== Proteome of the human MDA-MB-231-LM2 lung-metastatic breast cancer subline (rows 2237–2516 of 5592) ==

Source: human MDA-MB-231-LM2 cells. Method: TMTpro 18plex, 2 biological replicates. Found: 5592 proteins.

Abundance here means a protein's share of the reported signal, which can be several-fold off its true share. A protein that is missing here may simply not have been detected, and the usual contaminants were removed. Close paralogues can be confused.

Rank	Gene name	Protein name	Share (%)
2237	FKBP10	Peptidyl-prolyl cis-trans isomerase FKBP10	0.012
2238	DCP1A	mRNA-decapping enzyme 1A	0.012
2239	HACL1	2-hydroxyacyl-CoA lyase 1	0.012
2240	PPP2R5D	Serine/threonine-protein phosphatase 2A 56 kDa regulatory subunit delta isoform	0.012
2241	UBQLN1	Ubiquilin-1	0.012
2242	STX7	Syntaxin-7	0.012
2243	CC2D1A	Coiled-coil and C2 domain-containing protein 1A	0.012
2244	SIX2	Homeobox protein SIX2	0.012
2245	PRDX4	Peroxiredoxin-4	0.012
2246	S100A16	Protein S100-A16	0.012
2247	POC1A	POC1 centriolar protein homolog A	0.012
2248	DNAJC8	DnaJ homolog subfamily C member 8	0.012
2249	ARID1A	AT-rich interactive domain-containing protein 1A	0.012
2250	TNFAIP2	Tumor necrosis factor alpha-induced protein 2	0.012
2251	BUD31	Protein BUD31 homolog	0.012
2252	OCRL	Inositol polyphosphate 5-phosphatase OCRL	0.012
2253	INTS10	Integrator complex subunit 10	0.012
2254	SMPD4	Sphingomyelin phosphodiesterase 4	0.012
2255	LAD1	Ladinin-1	0.012
2256	JAGN1	Protein jagunal homolog 1	0.012
2257	THNSL1	Threonine synthase-like 1	0.012
2258	CIAPIN1	Anamorsin	0.012
2259	HEBP2	Heme-binding protein 2	0.012
2260	CAP2	Adenylyl cyclase-associated protein 2	0.012
2261	ATP6V0D1	V-type proton ATPase subunit d 1	0.012
2262	MED14	Mediator of RNA polymerase II transcription subunit 14	0.012
2263	RXRA	Retinoic acid receptor RXR-alpha	0.012
2264	ASPSCR1	Tether containing UBX domain for GLUT4	0.012
2265	LYN	Tyrosine-protein kinase Lyn	0.012
2266	STAU2	Double-stranded RNA-binding protein Staufen homolog 2	0.012
2267	H2AZ2	Histone H2A.V	0.012
2268	ELP6	Elongator complex protein 6	0.012
2269	HDAC2	Histone deacetylase 2	0.012
2270	ZMYND8	MYND-type zinc finger-containing chromatin reader ZMYND8	0.012
2271	CHEK1	Serine/threonine-protein kinase Chk1	0.012
2272	NXF1	Nuclear RNA export factor 1	0.012
2273	VPS41	Vacuolar protein sorting-associated protein 41 homolog	0.012
2274	HSPBP1	Hsp70-binding protein 1	0.012
2275	GPKOW	G-patch domain and KOW motifs-containing protein	0.012
2276	EIF4E	Eukaryotic translation initiation factor 4E	0.012
2277	TRAF2	TNF receptor-associated factor 2	0.012
2278	TTF2	Transcription termination factor 2	0.012
2279	LRRC57	Leucine-rich repeat-containing protein 57	0.012
2280	ARPC5L	Actin-related protein 2/3 complex subunit 5-like protein	0.012
2281	WASH2P	WAS protein family homolog 2	0.012
2282	STAG1	Cohesin subunit SA-1	0.012
2283	SLC25A1	Tricarboxylate transport protein, mitochondrial	0.012
2284	SAR1A	Small COPII coat GTPase SAR1A	0.012
2285	AMPD2	AMP deaminase 2	0.012
2286	DIS3L2	DIS3-like exonuclease 2	0.012
2287	INTS4	Integrator complex subunit 4	0.012
2288	EIF2B4	Translation initiation factor eIF2B subunit delta	0.012
2289	SCARB1	Scavenger receptor class B member 1	0.012
2290	KYNU	Kynureninase	0.012
2291	COX4I1	Cytochrome c oxidase subunit 4 isoform 1, mitochondrial	0.012
2292	SUGP1	SURP and G-patch domain-containing protein 1	0.012
2293	GHITM	Growth hormone-inducible transmembrane protein	0.012
2294	DBR1	Lariat debranching enzyme	0.012
2295	LIPA	Lysosomal acid lipase/cholesteryl ester hydrolase	0.012
2296	DAGLB	Diacylglycerol lipase-beta	0.012
2297	TATDN1	Deoxyribonuclease TATDN1	0.012
2298	THOC5	THO complex subunit 5	0.012
2299	DYNC1LI2	Cytoplasmic dynein 1 light intermediate chain 2	0.012
2300	NRBP1	Nuclear receptor-binding protein	0.012
2301	DYNC2H1	Cytoplasmic dynein 2 heavy chain 1	0.012
2302	SP100	Nuclear autoantigen Sp-100	0.012
2303	NUP62	Nuclear pore glycoprotein p62	0.012
2304	RCC1	Regulator of chromosome condensation	0.012
2305	SNRPE	Small nuclear ribonucleoprotein E	0.012
2306	DCPS	m7GpppX diphosphatase	0.012
2307	PPP1R7	Protein phosphatase 1 regulatory subunit 7	0.012
2308	GPATCH8	G patch domain-containing protein 8	0.012
2309	UEVLD	Ubiquitin-conjugating enzyme E2 variant 3	0.012
2310	MINPP1	Multiple inositol polyphosphate phosphatase 1	0.012
2311	ELF2	ETS-related transcription factor Elf-2	0.012
2312	ZNF644	Zinc finger protein 644	0.012
2313	POLR3A	DNA-directed RNA polymerase III subunit RPC1	0.012
2314	CHD1L	Chromodomain-helicase-DNA-binding protein 1-like	0.012
2315	PTRH2	Peptidyl-tRNA hydrolase 2, mitochondrial	0.012
2316	MCAT	Malonyl-CoA-acyl carrier protein transacylase, mitochondrial	0.012
2317	DLGAP4	Disks large-associated protein 4	0.012
2318	CPT2	Carnitine O-palmitoyltransferase 2, mitochondrial	0.012
2319	FAM114A2	Protein FAM114A2	0.012
2320	PPP1R10	Serine/threonine-protein phosphatase 1 regulatory subunit 10	0.012
2321	FYCO1	FYVE and coiled-coil domain-containing protein 1	0.012
2322	GMFB	Glia maturation factor beta	0.012
2323	ARMC9	LisH domain-containing protein ARMC9	0.012
2324	RIPK1	Receptor-interacting serine/threonine-protein kinase 1	0.012
2325	MSH3	DNA mismatch repair protein Msh3	0.012
2326	RHPN2	Rhophilin-2	0.012
2327	NUB1	NEDD8 ultimate buster 1	0.012
2328	TMF1	TATA element modulatory factor	0.012
2329	CD74	HLA class II histocompatibility antigen gamma chain	0.012
2330	TFB1M	Dimethyladenosine transferase 1, mitochondrial	0.012
2331	GABARAPL2	Gamma-aminobutyric acid receptor-associated protein-like 2	0.012
2332	IKBKB	Inhibitor of nuclear factor kappa-B kinase subunit beta	0.012
2333	PDLIM4	PDZ and LIM domain protein 4	0.012
2334	NOL7	U3 small nucleolar RNA-associated protein NOL7	0.012
2335	NT5C3A	Cytosolic 5'-nucleotidase 3A	0.012
2336	SLC25A20	Mitochondrial carnitine/acylcarnitine carrier protein	0.012
2337	FAM91A1	Protein FAM91A1	0.012
2338	PNPO	Pyridoxine-5'-phosphate oxidase	0.012
2339	NDUFS2	NADH dehydrogenase [ubiquinone] iron-sulfur protein 2, mitochondrial	0.012
2340	PIGT	GPI-anchor transamidase component PIGT	0.012
2341	GRPEL1	GrpE protein homolog 1, mitochondrial	0.012
2342	NT5E	5'-nucleotidase	0.012
2343	CAMSAP1	Calmodulin-regulated spectrin-associated protein 1	0.012
2344	WDR74	WD repeat-containing protein 74	0.012
2345	MRPL2	Large ribosomal subunit protein uL2m	0.012
2346	ARFIP2	Arfaptin-2	0.012
2347	ERLIN2	Erlin-2	0.012
2348	FUBP3	Far upstream element-binding protein 3	0.012
2349	MRPS23	Small ribosomal subunit protein mS23	0.012
2350	RALGAPB	Ral GTPase-activating protein subunit beta	0.012
2351	HINT1	Adenosine 5'-monophosphoramidase HINT1	0.012
2352	SPCS2	Signal peptidase complex subunit 2	0.012
2353	RFTN1	Raftlin	0.012
2354	GCDH	Glutaryl-CoA dehydrogenase, mitochondrial	0.012
2355	PDLIM1	PDZ and LIM domain protein 1	0.012
2356	NMI	N-myc-interactor	0.012
2357	PUDP	Pseudouridine-5'-phosphatase	0.012
2358	GTF3C2	General transcription factor 3C polypeptide 2	0.012
2359	QDPR	Dihydropteridine reductase	0.012
2360	MRPL38	Large ribosomal subunit protein mL38	0.012
2361	RELA	Transcription factor p65	0.012
2362	SNRPA	U1 small nuclear ribonucleoprotein A	0.012
2363	THEM6	Protein THEM6	0.012
2364	AK3	GTP:AMP phosphotransferase AK3, mitochondrial	0.012
2365	UBR7	Putative E3 ubiquitin-protein ligase UBR7	0.012
2366	NXN	Nucleoredoxin	0.012
2367	NCBP2	Nuclear cap-binding protein subunit 2	0.012
2368	VPS26A	Vacuolar protein sorting-associated protein 26A	0.012
2369	NUCKS1	Nuclear ubiquitous casein and cyclin-dependent kinase substrate 1	0.012
2370	WDR45B	WD repeat domain phosphoinositide-interacting protein 3	0.012
2371	PREX1	Phosphatidylinositol 3,4,5-trisphosphate-dependent Rac exchanger 1 protein	0.012
2372	HMOX2	Heme oxygenase 2	0.012
2373	CCN1	CCN family member 1	0.012
2374	MVD	Diphosphomevalonate decarboxylase	0.012
2375	ATE1	Arginyl-tRNA--protein transferase 1	0.012
2376	ARPC3	Actin-related protein 2/3 complex subunit 3	0.012
2377	HELZ2	3'-5' exoribonuclease HELZ2	0.012
2378	AFTPH	Aftiphilin	0.012
2379	NUP85	Nuclear pore complex protein Nup85	0.012
2380	STAT6	Signal transducer and activator of transcription 6	0.012
2381	RAB34	Ras-related protein Rab-34	0.012
2382	GATD3B	Putative glutamine amidotransferase-like class 1 domain-containing protein 3B, mitochondrial	0.012
2383	CCDC50	Coiled-coil domain-containing protein 50	0.012
2384	UBXN1	UBX domain-containing protein 1	0.012
2385	VPS16	Vacuolar protein sorting-associated protein 16 homolog	0.012
2386	ERLIN1	Erlin-1	0.012
2387	NIF3L1	NIF3-like protein 1	0.011
2388	NUP58	Nucleoporin p58/p45	0.011
2389	PPM1F	Protein phosphatase 1F	0.011
2390	ARHGEF7	Rho guanine nucleotide exchange factor 7	0.011
2391	CTU2	Cytoplasmic tRNA 2-thiolation protein 2	0.011
2392	PDHX	Pyruvate dehydrogenase protein X component, mitochondrial	0.011
2393	WDR46	WD repeat-containing protein 46	0.011
2394	PPP1R9B	Neurabin-2	0.011
2395	ARPIN	Arpin	0.011
2396	MAD2L1	Mitotic spindle assembly checkpoint protein MAD2A	0.011
2397	RNMT	mRNA cap guanine-N(7) methyltransferase	0.011
2398	WDR5	WD repeat-containing protein 5	0.011
2399	DUSP12	Dual specificity protein phosphatase 12	0.011
2400	STEEP1	STING ER exit protein	0.011
2401	DDX56	Probable ATP-dependent RNA helicase DDX56	0.011
2402	MCAM	Cell surface glycoprotein MUC18	0.011
2403	INPP4B	Inositol polyphosphate 4-phosphatase type II	0.011
2404	RPRD1A	Regulation of nuclear pre-mRNA domain-containing protein 1A	0.011
2405	RAB2A	Ras-related protein Rab-2A	0.011
2406	RALGAPA1	Ral GTPase-activating protein subunit alpha-1	0.011
2407	HDGFL2	Hepatoma-derived growth factor-related protein 2	0.011
2408	TECR	Very-long-chain enoyl-CoA reductase	0.011
2409	OCIAD2	OCIA domain-containing protein 2	0.011
2410	ANK3	Ankyrin-3	0.011
2411	FDFT1	Squalene synthase	0.011
2412	NCOR2	Nuclear receptor corepressor 2	0.011
2413	RAD54B	DNA repair and recombination protein RAD54B	0.011
2414	NUDT1	Oxidized purine nucleoside triphosphate hydrolase	0.011
2415	GID8	Glucose-induced degradation protein 8 homolog	0.011
2416	RPS20	Small ribosomal subunit protein uS10	0.011
2417	BCAS2	Pre-mRNA-splicing factor SPF27	0.011
2418	SBF1	Myotubularin-related protein 5	0.011
2419	POLR1G	DNA-directed RNA polymerase I subunit RPA34	0.011
2420	CALD1	Caldesmon	0.011
2421	CTBP2	C-terminal-binding protein 2	0.011
2422	RRAGC	Ras-related GTP-binding protein C	0.011
2423	CETN2	Centrin-2	0.011
2424	MVK	Mevalonate kinase	0.011
2425	DLG1	Disks large homolog 1	0.011
2426	NQO2	Ribosyldihydronicotinamide dehydrogenase [quinone]	0.011
2427	TMEM201	Transmembrane protein 201	0.011
2428	MBD3	Methyl-CpG-binding domain protein 3	0.011
2429	ZC3H13	Zinc finger CCCH domain-containing protein 13	0.011
2430	U2AF1	Splicing factor U2AF 35 kDa subunit	0.011
2431	ACBD5	Acyl-CoA-binding domain-containing protein 5	0.011
2432	SRSF11	Serine/arginine-rich splicing factor 11	0.011
2433	PLA2G4A	Cytosolic phospholipase A2	0.011
2434	TBC1D2B	TBC1 domain family member 2B	0.011
2435	PMS2	Mismatch repair endonuclease PMS2	0.011
2436	PTPN2	Tyrosine-protein phosphatase non-receptor type 2	0.011
2437	VPS11	Vacuolar protein sorting-associated protein 11 homolog	0.011
2438	RPIA	Ribose-5-phosphate isomerase	0.011
2439	FNDC3B	Fibronectin type III domain-containing protein 3B	0.011
2440	MRPL28	Large ribosomal subunit protein bL28m	0.011
2441	TEX30	Testis-expressed protein 30	0.011
2442	PLBD2	Putative phospholipase B-like 2	0.011
2443	GAA	Lysosomal alpha-glucosidase	0.011
2444	PRXL2A	Peroxiredoxin-like 2A	0.011
2445	IRS1	Insulin receptor substrate 1	0.011
2446	ERAL1	GTPase Era, mitochondrial	0.011
2447	SNTB1	Beta-1-syntrophin	0.011
2448	VTA1	Vacuolar protein sorting-associated protein VTA1 homolog	0.011
2449	LGALS8	Galectin-8	0.011
2450	PITPNA	Phosphatidylinositol transfer protein alpha isoform	0.011
2451	NEDD4L	E3 ubiquitin-protein ligase NEDD4-like	0.011
2452	DUSP3	Dual specificity protein phosphatase 3	0.011
2453	EXOSC9	Exosome complex component RRP45	0.011
2454	PCYT1A	Choline-phosphate cytidylyltransferase A	0.011
2455	MCCC1	Methylcrotonoyl-CoA carboxylase subunit alpha, mitochondrial	0.011
2456	MSI2	RNA-binding protein Musashi homolog 2	0.011
2457	ATP1B1	Sodium/potassium-transporting ATPase subunit beta-1	0.011
2458	DBT	Lipoamide acyltransferase component of branched-chain alpha-keto acid dehydrogenase complex, mitochondrial	0.011
2459	IDH3G	Isocitrate dehydrogenase [NAD] subunit gamma, mitochondrial	0.011
2460	YARS2	Tyrosine--tRNA ligase, mitochondrial	0.011
2461	PEX14	Peroxisomal membrane protein PEX14	0.011
2462	MRPL44	Large ribosomal subunit protein mL44	0.011
2463	ASAP1	Arf-GAP with SH3 domain, ANK repeat and PH domain-containing protein 1	0.011
2464	NCBP3	Nuclear cap-binding protein subunit 3	0.011
2465	SRSF6	Serine/arginine-rich splicing factor 6	0.011
2466	ODR4	Protein odr-4 homolog	0.011
2467	ASH2L	Set1/Ash2 histone methyltransferase complex subunit ASH2	0.011
2468	SFSWAP	Splicing factor, suppressor of white-apricot homolog	0.011
2469	POLR2E	DNA-directed RNA polymerases I, II, and III subunit RPABC1	0.011
2470	JPT2	Jupiter microtubule associated homolog 2	0.011
2471	WASHC4	WASH complex subunit 4	0.011
2472	MED20	Mediator of RNA polymerase II transcription subunit 20	0.011
2473	TBC1D2	TBC1 domain family member 2A	0.011
2474	ARL5B	ADP-ribosylation factor-like protein 5B	0.011
2475	ECD	Protein ecdysoneless homolog	0.011
2476	SCFD2	Sec1 family domain-containing protein 2	0.011
2477	BOD1L1	Biorientation of chromosomes in cell division protein 1-like 1	0.011
2478	EIF2B3	Translation initiation factor eIF2B subunit gamma	0.011
2479	APAF1	Apoptotic protease-activating factor 1	0.011
2480	DOCK1	Dedicator of cytokinesis protein 1	0.011
2481	ZZEF1	Zinc finger ZZ-type and EF-hand domain-containing protein 1	0.011
2482	UBE2K	Ubiquitin-conjugating enzyme E2 K	0.011
2483	SCAF11	Protein SCAF11	0.011
2484	MORF4L1	Mortality factor 4-like protein 1	0.011
2485	RHOG	Rho-related GTP-binding protein RhoG	0.011
2486	CDK12	Cyclin-dependent kinase 12	0.011
2487	TOR1B	Torsin-1B	0.011
2488	COMMD7	COMM domain-containing protein 7	0.011
2489	ALDH16A1	Aldehyde dehydrogenase family 16 member A1	0.011
2490	PIN1	Peptidyl-prolyl cis-trans isomerase NIMA-interacting 1	0.011
2491	SNRNP40	U5 small nuclear ribonucleoprotein 40 kDa protein	0.011
2492	GAR1	H/ACA ribonucleoprotein complex subunit 1	0.011
2493	AJUBA	LIM domain-containing protein ajuba	0.011
2494	ALDOC	Fructose-bisphosphate aldolase C	0.011
2495	RBBP5	Retinoblastoma-binding protein 5	0.011
2496	DHX33	ATP-dependent RNA helicase DHX33	0.011
2497	SLC25A19	Mitochondrial thiamine pyrophosphate carrier	0.011
2498	LLGL2	LLGL scribble cell polarity complex component 2	0.011
2499	BCAM	Basal cell adhesion molecule	0.011
2500	MTMR9	Myotubularin-related protein 9	0.011
2501	PRORP	Mitochondrial ribonuclease P catalytic subunit	0.011
2502	MT-ND2	NADH-ubiquinone oxidoreductase chain 2	0.011
2503	RAVER1	Ribonucleoprotein PTB-binding 1	0.011
2504	MAPK8	Mitogen-activated protein kinase 8	0.011
2505	TACC2	Transforming acidic coiled-coil-containing protein 2	0.011
2506	MAOA	Amine oxidase [flavin-containing] A	0.011
2507	MORC3	MORC family CW-type zinc finger protein 3	0.011
2508	WDFY3	WD repeat and FYVE domain-containing protein 3	0.011
2509	GNB1L	Guanine nucleotide-binding protein subunit beta-like protein 1	0.011
2510	ELP2	Elongator complex protein 2	0.011
2511	RBBP7	Histone-binding protein RBBP7	0.011
2512	RPS15	Small ribosomal subunit protein uS19	0.011
2513	QRSL1	Glutamyl-tRNA(Gln) amidotransferase subunit A, mitochondrial	0.011
2514	TRAM2	Translocating chain-associated membrane protein 2	0.011
2515	PARD3	Partitioning defective 3 homolog	0.011
2516	CBX1	Chromobox protein homolog 1	0.011